RHTO_01805 – 60S ribosomal protein l3, Rhodotorula toruloides

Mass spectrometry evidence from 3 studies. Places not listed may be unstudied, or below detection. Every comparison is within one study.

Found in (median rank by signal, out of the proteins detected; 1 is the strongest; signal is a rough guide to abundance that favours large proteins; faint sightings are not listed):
cultured cells [no. 620 of 2800 (3 studies, 570 to 900)]

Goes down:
xylose vs glucose as sole carbon source — Rhodotorula toruloides CBS 14 cells grown in batch bioreactor cultures under nitrogen limitation — 2.3x (n=3)
120 h stationary phase vs 48 h exponential phase — Rhodotorula toruloides cells grown on xylose in batch bioreactors — 2.1x (n=3)
168 h late stationary phase vs 48 h exponential phase — Rhodotorula toruloides cells grown on xylose in batch bioreactors — 1.9x (n=3)